## Arabidopsis thaliana WPP domain-associated protein (WAP)

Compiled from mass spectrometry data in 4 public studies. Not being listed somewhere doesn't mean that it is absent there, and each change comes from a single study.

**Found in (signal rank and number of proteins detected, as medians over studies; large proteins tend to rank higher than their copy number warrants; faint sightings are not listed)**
- seed | rank 3600 of 7800 (1 study)
- whole plant | rank 4700 of 10000 (1 study)

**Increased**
- nitrogen starvation vs control with nitrogen — Arabidopsis thaliana Col-0 plants — 5.7-fold (n=4)

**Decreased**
- Cvi-0 vs Col-0, imbibed seeds, monosomal fraction — seeds of Arabidopsis thaliana accession Cvi-0 vs seeds of Arabidopsis thaliana accession Col-0 — 3.3-fold (n=3)